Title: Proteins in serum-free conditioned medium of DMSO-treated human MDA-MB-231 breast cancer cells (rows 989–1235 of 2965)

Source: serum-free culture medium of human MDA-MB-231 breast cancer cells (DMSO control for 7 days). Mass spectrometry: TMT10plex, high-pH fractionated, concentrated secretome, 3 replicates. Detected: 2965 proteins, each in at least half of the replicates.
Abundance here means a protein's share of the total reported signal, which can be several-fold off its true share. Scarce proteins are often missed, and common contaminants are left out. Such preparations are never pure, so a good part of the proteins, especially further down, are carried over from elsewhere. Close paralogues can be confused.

989. CBX3, Chromobox protein homolog 3 [0.027%, annotated in: nucleus]
990. NLN, Neurolysin, mitochondrial [0.027%, annotated in: mitochondrion and cytoplasm]
991. PPIH, Peptidyl-prolyl cis-trans isomerase H [0.027%, annotated in: nucleus and cytoplasm]
992. LCP1, Plastin-2 [0.027%, annotated in: cytoplasm and cytoskeleton]
993. PLAA, Phospholipase A-2-activating protein [0.027%, annotated in: nucleus and cytoplasm]
994. IRGQ, Immunity-related GTPase family Q protein [0.027%, annotated in: lysosome and cytoplasmic vesicle]
995. BROX, BRO1 domain-containing protein BROX [0.027%, annotated in: nucleus]
996. RANGAP1, Ran GTPase-activating protein 1 [0.027%, annotated in: cytoplasm and nucleus]
997. LIPA, Lysosomal acid lipase/cholesteryl ester hydrolase [0.027%, annotated in: lysosome]
998. ADAMTS15, A disintegrin and metalloproteinase with thrombospondin motifs 15 [0.027%, annotated in: secreted and extracellular space]
999. ARHGEF1, Rho guanine nucleotide exchange factor 1 [0.027%, annotated in: cytoplasm and membrane]
1000. RPS7, Small ribosomal subunit protein eS7 [0.027%, annotated in: cytoplasm and cytoskeleton]
1001. SPR, Sepiapterin reductase [0.027%, annotated in: cytoplasm]
1002. ERH, Enhancer of rudimentary homolog [0.027%, annotated in: nucleus]
1003. ATXN2L, Ataxin-2-like protein [0.027%, annotated in: membrane and cytoplasm]
1004. NUDT21, Cleavage and polyadenylation specificity factor subunit 5 [0.027%, annotated in: nucleus and cytoplasm]
1005. LRRFIP1, Leucine-rich repeat flightless-interacting protein 1 [0.027%, annotated in: nucleus and cytoplasm]
1006. B4GALT1, Beta-1,4-galactosyltransferase 1 [0.027%, annotated in: Golgi and cell membrane]
1007. ELAVL1, ELAV-like protein 1 [0.027%, annotated in: cytoplasm and nucleus]
1008. SRP9, Signal recognition particle 9 kDa protein [0.027%, annotated in: cytoplasm]
1009. RPS20, Small ribosomal subunit protein uS10 [0.027%, annotated in: cytoplasm]
1010. GIPC1, PDZ domain-containing protein GIPC1 [0.027%, annotated in: cytoplasm and membrane]
1011. HNRNPH1, Heterogeneous nuclear ribonucleoprotein H [0.027%, annotated in: nucleus and nucleoplasm]
1012. IDS, Iduronate 2-sulfatase [0.027%, annotated in: lysosome]
1013. DBI, Acyl-CoA-binding protein [0.027%, annotated in: endoplasmic reticulum and Golgi]
1014. SEC24D, Protein transport protein Sec24D [0.027%, annotated in: cytoplasmic vesicle and copii-coated vesicle membrane]
1015. PSMB4, Proteasome subunit beta type-4 [0.027%, annotated in: cytoplasm and nucleus]
1016. LOX, Protein-lysine 6-oxidase [0.027%, annotated in: secreted and extracellular space]
1017. MAP2K1, Dual specificity mitogen-activated protein kinase kinase 1 [0.027%, annotated in: cytoplasm and cytoskeleton]
1018. CHORDC1, Cysteine and histidine-rich domain-containing protein 1 [0.026%]
1019. DNAJC8, DnaJ homolog subfamily C member 8 [0.026%, annotated in: nucleus]
1020. UPF1, Regulator of nonsense transcripts 1 [0.026%, annotated in: cytoplasm and p-body]
1021. PLCG1, 1-phosphatidylinositol 4,5-bisphosphate phosphodiesterase gamma-1 [0.026%, annotated in: cell projection and lamellipodium]
1022. DST, Dystonin [0.026%, annotated in: cytoplasm and cytoskeleton]
1023. PUF60, Poly(U)-binding-splicing factor PUF60 [0.026%, annotated in: nucleus]
1024. AP1G1, AP-1 complex subunit gamma-1 [0.026%, annotated in: Golgi and cytoplasmic vesicle]
1025. PTPA, Serine/threonine-protein phosphatase 2A activator [0.026%, annotated in: cytoplasm and nucleus]
1026. CIAPIN1, Anamorsin [0.026%, annotated in: cytoplasm and nucleus]
1027. VPS29, Vacuolar protein sorting-associated protein 29 [0.026%, annotated in: cytoplasm and membrane]
1028. PACSIN2, Protein kinase C and casein kinase substrate in neurons protein 2 [0.026%, annotated in: cytoplasm and cytoskeleton]
1029. LZIC, Protein LZIC [0.026%]
1030. GALNT6, Polypeptide N-acetylgalactosaminyltransferase 6 [0.026%, annotated in: Golgi]
1031. RPL29, Large ribosomal subunit protein eL29 [0.026%, annotated in: cytoplasm]
1032. RPRD1B, Regulation of nuclear pre-mRNA domain-containing protein 1B [0.026%, annotated in: nucleus]
1033. ENAH, Protein enabled homolog [0.026%, annotated in: cytoplasm and cytoskeleton]
1034. HMGN2, Non-histone chromosomal protein HMG-17 [0.026%, annotated in: nucleus and cytoplasm]
1035. EIF3J, Eukaryotic translation initiation factor 3 subunit J [0.026%, annotated in: cytoplasm]
1036. CNTN1, Contactin-1 [0.026%, annotated in: cell membrane]
1037. PCYT2, Ethanolamine-phosphate cytidylyltransferase [0.026%]
1038. BSG, Basigin [0.026%, annotated in: melanosome and cell membrane]
1039. TES, Testin [0.026%, annotated in: cytoplasm and cell junction]
1040. MVP, Major vault protein [0.026%, annotated in: cytoplasm and nucleus]
1041. HGFAC, Hepatocyte growth factor activator serine protease [0.026%, annotated in: secreted]
1042. RPL30, Large ribosomal subunit protein eL30 [0.026%, annotated in: cytoplasm]
1043. MAPK1, Mitogen-activated protein kinase 1 [0.026%, annotated in: cytoplasm and cytoskeleton]
1044. FAH, Fumarylacetoacetase [0.026%]
1045. NAP1L4, Nucleosome assembly protein 1-like 4 [0.026%, annotated in: nucleus and cytoplasm]
1046. NT5DC1, 5'-nucleotidase domain-containing protein 1 [0.026%]
1047. ECE1, Endothelin-converting enzyme 1 [0.026%, annotated in: cell membrane]
1048. FBP1, Fructose-1,6-bisphosphatase 1 [0.026%]
1049. MAMDC2, MAM domain-containing protein 2 [0.025%, annotated in: secreted and extracellular space]
1050. ATOX1, Copper transport protein ATOX1 [0.025%]
1051. SRI, Sorcin [0.025%, annotated in: cytoplasm and sarcoplasmic reticulum membrane]
1052. TMSB10, Thymosin beta-10 [0.025%, annotated in: cytoplasm and cytoskeleton]
1053. JPT2, Jupiter microtubule associated homolog 2 [0.025%, annotated in: cytoplasm and nucleus]
1054. VPS4B, Vacuolar protein sorting-associated protein 4B [0.025%, annotated in: late endosome membrane]
1055. TPD52, Tumor protein D52 [0.025%]
1056. SUPT16H, FACT complex subunit SPT16 [0.025%, annotated in: nucleus and chromosome]
1057. ATP5F1B, ATP synthase F(1) complex subunit beta, mitochondrial [0.025%, annotated in: mitochondrion]
1058. PGP, Glycerol-3-phosphate phosphatase [0.025%]
1059. PMM2, Phosphomannomutase 2 [0.025%, annotated in: cytoplasm]
1060. ACO2, Aconitate hydratase, mitochondrial [0.025%, annotated in: mitochondrion]
1061. TXNDC12, Thioredoxin domain-containing protein 12 [0.025%, annotated in: endoplasmic reticulum]
1062. CCDC50, Coiled-coil domain-containing protein 50 [0.025%, annotated in: cytoplasm]
1063. JPT1, Jupiter microtubule associated homolog 1 [0.025%, annotated in: nucleus and cytoplasm]
1064. EIF3C, Eukaryotic translation initiation factor 3 subunit C [0.025%, annotated in: cytoplasm]
1065. NME2, Nucleoside diphosphate kinase B [0.025%, annotated in: cytoplasm and cell projection]
1066. NCKAP1, Nck-associated protein 1 [0.025%, annotated in: cell membrane and cell projection]
1067. RPL18A, Large ribosomal subunit protein eL20 [0.025%, annotated in: cytoplasm]
1068. UBE2D2, Ubiquitin-conjugating enzyme E2 D2 [0.025%]
1069. DDX39A, ATP-dependent RNA helicase DDX39A [0.025%, annotated in: nucleus and cytoplasm]
1070. ATP6V1B2, V-type proton ATPase subunit B, brain isoform [0.025%, annotated in: apical cell membrane and melanosome]
1071. HEBP1, Heme-binding protein 1 [0.025%, annotated in: cytoplasm]
1072. BAIAP2, BAR/IMD domain-containing adapter protein 2 [0.025%, annotated in: cytoplasm and membrane]
1073. RAE1, mRNA export factor RAE1 [0.025%, annotated in: cytoplasm and nucleus]
1074. EIF1, Eukaryotic translation initiation factor 1 [0.025%, annotated in: cytoplasm]
1075. PFKL, ATP-dependent 6-phosphofructokinase, liver type [0.025%, annotated in: cytoplasm]
1076. DNM1L, Dynamin-1-like protein [0.025%, annotated in: cytoplasm and cytosol]
1077. RBMX, RNA-binding motif protein, X chromosome [0.025%, annotated in: nucleus]
1078. UROD, Uroporphyrinogen decarboxylase [0.024%, annotated in: cytoplasm and cytosol]
1079. FZD7, Frizzled-7 [0.024%, annotated in: cell membrane and endosome membrane]
1080. EML2, Echinoderm microtubule-associated protein-like 2 [0.024%, annotated in: cytoplasm and cytoskeleton]
1081. RAC1, Ras-related C3 botulinum toxin substrate 1 [0.024%, annotated in: cell membrane and melanosome]
1082. DIS3, Exosome complex exonuclease RRP44 [0.024%, annotated in: cytoplasm and nucleus]
1083. WDR77, Methylosome protein WDR77 [0.024%, annotated in: nucleus and cytoplasm]
1084. OGN, Mimecan [0.024%, annotated in: secreted and extracellular space]
1085. DDAH2, Putative hydrolase DDAH2 [0.024%, annotated in: cytoplasm and mitochondrion]
1086. GMFB, Glia maturation factor beta [0.024%]
1087. LSM7, U6 snRNA-associated Sm-like protein LSm7 [0.024%, annotated in: nucleus]
1088. CARM1, Histone-arginine methyltransferase CARM1 [0.024%, annotated in: nucleus and cytoplasm]
1089. PFDN4, Prefoldin subunit 4 [0.024%, annotated in: nucleus and cytoplasm]
1090. RBM8A, RNA-binding protein 8A [0.024%, annotated in: nucleus and cytoplasm]
1091. CAP2, Adenylyl cyclase-associated protein 2 [0.024%, annotated in: cell membrane]
1092. CYCS, Cytochrome c [0.024%, annotated in: mitochondrion]
1093. PTGR2, Prostaglandin reductase 2 [0.024%, annotated in: cytoplasm]
1094. UBAP2L, Ubiquitin-associated protein 2-like [0.024%, annotated in: nucleus and chromosome]
1095. CRKL, Crk-like protein [0.024%]
1096. COL4A1, Collagen alpha-1(IV) chain [0.024%, annotated in: secreted and extracellular space]
1097. ATRN, Attractin [0.024%, annotated in: cell membrane and secreted]
1098. BASP1, Brain acid soluble protein 1 [0.024%, annotated in: cell membrane and cell projection]
1099. EPS15, Epidermal growth factor receptor substrate 15 [0.024%, annotated in: cytoplasm and cell membrane]
1100. SRPX2, Sushi repeat-containing protein SRPX2 [0.024%, annotated in: secreted and cytoplasm]
1101. LIMS1, LIM and senescent cell antigen-like-containing domain protein 1 [0.024%, annotated in: cell junction and focal adhesion]
1102. KHDRBS1, KH domain-containing, RNA-binding, signal transduction-associated protein 1 [0.024%, annotated in: nucleus and cytoplasm]
1103. PSMD5, 26S proteasome non-ATPase regulatory subunit 5 [0.024%]
1104. TWF2, Twinfilin-2 [0.024%, annotated in: cytoplasm and cytoskeleton]
1105. G3BP1, Ras GTPase-activating protein-binding protein 1 [0.024%, annotated in: cytoplasm and cytosol]
1106. AP1M1, AP-1 complex subunit mu-1 [0.024%, annotated in: Golgi and cytoplasmic vesicle]
1107. TSNAX, Translin-associated protein X [0.023%, annotated in: cytoplasm and perinuclear region]
1108. STAM, Signal transducing adapter molecule 1 [0.023%, annotated in: cytoplasm and early endosome membrane]
1109. HNRNPH3, Heterogeneous nuclear ribonucleoprotein H3 [0.023%, annotated in: nucleus]
1110. UBE2I, SUMO-conjugating enzyme UBC9 [0.023%, annotated in: nucleus and cytoplasm]
1111. SEMA3B, Semaphorin-3B [0.023%, annotated in: secreted and endoplasmic reticulum]
1112. IST1, IST1 homolog [0.023%, annotated in: cytoplasmic vesicle and cytoplasm]
1113. NCSTN, Nicastrin [0.023%, annotated in: membrane and cytoplasmic vesicle membrane]
1114. C1QBP, Complement component 1 Q subcomponent-binding protein, mitochondrial [0.023%, annotated in: mitochondrion and nucleus]
1115. VTA1, Vacuolar protein sorting-associated protein VTA1 homolog [0.023%, annotated in: cytoplasm and endosome membrane]
1116. BCHE, Cholinesterase [0.023%, annotated in: secreted]
1117. IGFBP6, Insulin-like growth factor-binding protein 6 [0.023%, annotated in: secreted]
1118. NONO, Non-POU domain-containing octamer-binding protein [0.023%, annotated in: nucleus and nucleolus]
1119. EIF5, Eukaryotic translation initiation factor 5 [0.023%, annotated in: cytoplasm]
1120. HDLBP, Vigilin [0.023%, annotated in: cytoplasm and nucleus]
1121. SUB1, Activated RNA polymerase II transcriptional coactivator p15 [0.023%, annotated in: nucleus]
1122. AIMP2, Aminoacyl tRNA synthase complex-interacting multifunctional protein 2 [0.023%, annotated in: cytoplasm and cytosol]
1123. CLUH, Clustered mitochondria protein homolog [0.023%, annotated in: cytoplasm and cytoplasmic granule]
1124. PTPN1, Tyrosine-protein phosphatase non-receptor type 1 [0.023%, annotated in: endoplasmic reticulum]
1125. KLC1, Kinesin light chain 1 [0.023%, annotated in: cell projection and growth cone]
1126. DNAJA2, DnaJ homolog subfamily A member 2 [0.023%, annotated in: membrane]
1127. AASDHPPT, L-aminoadipate-semialdehyde dehydrogenase-phosphopantetheinyl transferase [0.023%, annotated in: cytoplasm and cytosol]
1128. PPP3CA, Protein phosphatase 3 catalytic subunit alpha [0.023%, annotated in: cytoplasm and cell membrane]
1129. SEC23B, Protein transport protein Sec23B [0.023%, annotated in: cytoplasmic vesicle and copii-coated vesicle membrane]
1130. ST8SIA4, CMP-N-acetylneuraminate-poly-alpha-2,8-sialyltransferase [0.023%, annotated in: Golgi and secreted]
1131. ACTR1A, Alpha-centractin [0.023%, annotated in: cytoplasm and cytoskeleton]
1132. PDLIM7, PDZ and LIM domain protein 7 [0.023%, annotated in: cytoplasm and cytoskeleton]
1133. PCNP, PEST proteolytic signal-containing nuclear protein [0.023%, annotated in: nucleus]
1134. RPL27, Large ribosomal subunit protein eL27 [0.023%, annotated in: cytoplasm and cytosol]
1135. RGMB, Repulsive guidance molecule B [0.023%, annotated in: cell membrane and membrane raft]
1136. SNRPD2, Small nuclear ribonucleoprotein Sm D2 [0.023%, annotated in: cytoplasm and cytosol]
1137. ARL3, ADP-ribosylation factor-like protein 3 [0.023%, annotated in: Golgi and cytoplasm]
1138. ICAM1, Intercellular adhesion molecule 1 [0.023%, annotated in: membrane]
1139. PLXNA1, Plexin-A1 [0.022%, annotated in: cell membrane]
1140. EIF3H, Eukaryotic translation initiation factor 3 subunit H [0.022%, annotated in: cytoplasm]
1141. HNRNPF, Heterogeneous nuclear ribonucleoprotein F [0.022%, annotated in: nucleus and nucleoplasm]
1142. INHBB, Inhibin beta B chain [0.022%, annotated in: secreted]
1143. DCTPP1, dCTP pyrophosphatase 1 [0.022%, annotated in: mitochondrion and nucleus]
1144. YBX1, Y-box-binding protein 1 [0.022%, annotated in: cytoplasm and nucleus]
1145. HMBS, Porphobilinogen deaminase [0.022%, annotated in: cytoplasm and cytosol]
1146. CCDC80, Coiled-coil domain-containing protein 80 [0.022%, annotated in: secreted and extracellular space]
1147. THBS4, Thrombospondin-4 [0.022%, annotated in: endoplasmic reticulum and sarcoplasmic reticulum]
1148. CTNNA1, Catenin alpha-1 [0.022%, annotated in: cytoplasm and cytoskeleton]
1149. EIF5B, Eukaryotic translation initiation factor 5B [0.022%, annotated in: cytoplasm]
1150. GET3, ATPase GET3 [0.022%, annotated in: cytoplasm and endoplasmic reticulum]
1151. DCUN1D1, DCN1-like protein 1 [0.022%, annotated in: nucleus and cytoplasm]
1152. CTSH, Pro-cathepsin H [0.022%, annotated in: lysosome]
1153. GPD1L, Glycerol-3-phosphate dehydrogenase 1-like protein [0.022%, annotated in: cytoplasm]
1154. MCM2, DNA replication licensing factor MCM2 [0.022%, annotated in: nucleus and chromosome]
1155. LZTFL1, Leucine zipper transcription factor-like protein 1 [0.022%, annotated in: cytoplasm]
1156. NHERF1, Na(+)/H(+) exchange regulatory cofactor NHE-RF1 [0.022%, annotated in: cytoplasm and apical cell membrane]
1157. TBCE, Tubulin-specific chaperone E [0.022%, annotated in: cytoplasm and cytoskeleton]
1158. HMGB1, High mobility group protein B1 [0.022%, annotated in: nucleus and chromosome]
1159. ABI3BP, Target of Nesh-SH3 [0.022%, annotated in: secreted]
1160. UXS1, UDP-glucuronic acid decarboxylase 1 [0.022%, annotated in: Golgi]
1161. UBE2V1, Ubiquitin-conjugating enzyme E2 variant 1 [0.022%, annotated in: nucleus]
1162. IARS2, Isoleucine--tRNA ligase, mitochondrial [0.022%, annotated in: mitochondrion]
1163. RPL10, Large ribosomal subunit protein uL16 [0.022%, annotated in: cytoplasm]
1164. CACNA2D1, Voltage-dependent calcium channel subunit alpha-2/delta-1 [0.022%, annotated in: membrane and cell membrane]
1165. PALM2AKAP2, PALM2-AKAP2 fusion protein [0.022%, annotated in: apical cell membrane]
1166. HADH, Hydroxyacyl-coenzyme A dehydrogenase, mitochondrial [0.022%, annotated in: mitochondrion]
1167. CAPNS1, Calpain small subunit 1 [0.022%, annotated in: cytoplasm and cell membrane]
1168. METAP2, Methionine aminopeptidase 2 [0.022%, annotated in: cytoplasm]
1169. RHOA, Transforming protein RhoA [0.022%, annotated in: cell membrane and cytoplasm]
1170. FLRT2, Leucine-rich repeat transmembrane protein FLRT2 [0.022%, annotated in: cell membrane and endoplasmic reticulum]
1171. SLC1A5, Neutral amino acid transporter B(0) [0.022%, annotated in: cell membrane and melanosome]
1172. DNPEP, Aspartyl aminopeptidase [0.022%, annotated in: cytoplasm]
1173. ANP32B, Acidic leucine-rich nuclear phosphoprotein 32 family member B [0.022%, annotated in: nucleus and cytoplasm]
1174. NEDD4L, E3 ubiquitin-protein ligase NEDD4-like [0.022%, annotated in: cytoplasm and Golgi]
1175. XRN2, 5'-3' exoribonuclease 2 [0.022%, annotated in: nucleus and nucleolus]
1176. PPP1R12A, Protein phosphatase 1 regulatory subunit 12A [0.022%, annotated in: cytoplasm and cytoskeleton]
1177. PIN4, Peptidyl-prolyl cis-trans isomerase NIMA-interacting 4 [0.022%, annotated in: nucleus and nucleolus]
1178. PNPO, Pyridoxine-5'-phosphate oxidase [0.022%]
1179. CDH13, Cadherin-13 [0.021%, annotated in: cell membrane and cytoplasm]
1180. CRYZ, Quinone oxidoreductase [0.021%, annotated in: cytoplasm]
1181. TATDN1, Deoxyribonuclease TATDN1 [0.021%, annotated in: nucleus]
1182. CSTB, Cystatin-B [0.021%, annotated in: cytoplasm and nucleus]
1183. PSMD7, 26S proteasome non-ATPase regulatory subunit 7 [0.021%]
1184. EIF5A, Eukaryotic translation initiation factor 5A-1 [0.021%, annotated in: cytoplasm and nucleus]
1185. C11orf68, UPF0696 protein C11orf68 [0.021%]
1186. PHPT1, 14 kDa phosphohistidine phosphatase [0.021%, annotated in: cytoplasm]
1187. BCAT1, Branched-chain-amino-acid aminotransferase, cytosolic [0.021%, annotated in: cytoplasm]
1188. CIRBP, Cold-inducible RNA-binding protein [0.021%, annotated in: nucleus and nucleoplasm]
1189. STUB1, E3 ubiquitin-protein ligase CHIP [0.021%, annotated in: cytoplasm and nucleus]
1190. FAHD2A, Oxaloacetate tautomerase FAHD2A, mitochondrial [0.021%, annotated in: mitochondrion]
1191. ATP6V1C1, V-type proton ATPase subunit C 1 [0.021%, annotated in: cytoplasmic vesicle and secretory vesicle]
1192. THYN1, Thymocyte nuclear protein 1 [0.021%, annotated in: nucleus]
1193. H1-4, Histone H1.4 [0.021%, annotated in: nucleus and chromosome]
1194. PDGFC, Platelet-derived growth factor C [0.021%, annotated in: cytoplasm and cytosol]
1195. SEPTIN11, Septin-11 [0.021%, annotated in: cytoplasm and cytoskeleton]
1196. PSPC1, Paraspeckle component 1 [0.021%, annotated in: nucleus and nucleolus]
1197. DHFR, Dihydrofolate reductase [0.021%, annotated in: mitochondrion and cytoplasm]
1198. HNRNPA0, Heterogeneous nuclear ribonucleoprotein A0 [0.021%, annotated in: nucleus]
1199. RCN2, Reticulocalbin-2 [0.021%, annotated in: endoplasmic reticulum]
1200. CCS, Copper chaperone for superoxide dismutase [0.021%, annotated in: cytoplasm]
1201. LAMP2, Lysosome-associated membrane glycoprotein 2 [0.021%, annotated in: lysosome and endosome membrane]
1202. NMI, N-myc-interactor [0.021%, annotated in: cytoplasm and nucleus]
1203. TMOD2, Tropomodulin-2 [0.021%, annotated in: cytoplasm and cytoskeleton]
1204. VEGFA, Vascular endothelial growth factor A, long form [0.021%, annotated in: cytoplasm and nucleus]
1205. ROBO4, Roundabout homolog 4 [0.021%]
1206. CASP3, Caspase-3 [0.021%, annotated in: cytoplasm]
1207. PPP6C, Serine/threonine-protein phosphatase 6 catalytic subunit [0.021%, annotated in: mitochondrion and cytoplasm]
1208. MELTF, Melanotransferrin [0.021%, annotated in: cell membrane]
1209. ILK, Scaffold protein ILK [0.021%, annotated in: cell junction and focal adhesion]
1210. MGAT5, Alpha-1,6-mannosylglycoprotein 6-beta-N-acetylglucosaminyltransferase A [0.021%, annotated in: Golgi and secreted]
1211. PAFAH1B2, Platelet-activating factor acetylhydrolase IB subunit alpha2 [0.021%, annotated in: cytoplasm]
1212. RTCA, RNA 3'-terminal phosphate cyclase [0.021%, annotated in: nucleus and nucleoplasm]
1213. TRAPPC3, Trafficking protein particle complex subunit 3 [0.021%, annotated in: Golgi and endoplasmic reticulum]
1214. SLC38A10, Solute carrier family 38 member 10 [0.021%, annotated in: membrane]
1215. ARF4, ADP-ribosylation factor 4 [0.021%, annotated in: Golgi and membrane]
1216. EPHB4, Ephrin type-B receptor 4 [0.021%, annotated in: cell membrane]
1217. CP, Ceruloplasmin [0.021%, annotated in: secreted]
1218. CD2AP, CD2-associated protein [0.021%, annotated in: cytoplasm and cytoskeleton]
1219. GLRX, Glutaredoxin-1 [0.021%, annotated in: cytoplasm]
1220. PAFAH1B3, Platelet-activating factor acetylhydrolase IB subunit alpha1 [0.021%, annotated in: cytoplasm]
1221. RBM12, RNA-binding protein 12 [0.021%, annotated in: nucleus]
1222. HERC4, Probable E3 ubiquitin-protein ligase HERC4 [0.021%, annotated in: cytoplasm and cytosol]
1223. RPL13A, Large ribosomal subunit protein uL13 [0.021%, annotated in: cytoplasm]
1224. SEMA4B, Semaphorin-4B [0.021%, annotated in: membrane]
1225. CNP, 2',3'-cyclic-nucleotide 3'-phosphodiesterase [0.021%, annotated in: membrane and melanosome]
1226. OSBP, Oxysterol-binding protein 1 [0.021%, annotated in: cytoplasm and cytosol]
1227. PTPRG, Receptor-type tyrosine-protein phosphatase gamma [0.021%, annotated in: membrane]
1228. ATP6AP1, V-type proton ATPase subunit S1 [0.021%, annotated in: endoplasmic reticulum and cytoplasmic vesicle]
1229. ADAM17, Disintegrin and metalloproteinase domain-containing protein 17 [0.021%, annotated in: cell membrane]
1230. TWSG1, Twisted gastrulation protein homolog 1 [0.021%, annotated in: secreted]
1231. ECHDC1, Ethylmalonyl-CoA decarboxylase [0.021%, annotated in: cytoplasm and cytosol]
1232. EIF2S2, Eukaryotic translation initiation factor 2 subunit 2 [0.02%, annotated in: cytoplasm and cytosol]
1233. EHD4, EH domain-containing protein 4 [0.02%, annotated in: early endosome membrane and recycling endosome membrane]
1234. RPL15, Large ribosomal subunit protein eL15 [0.02%, annotated in: cytoplasm]
1235. LYPLA2, Acyl-protein thioesterase 2 [0.02%, annotated in: cytoplasm]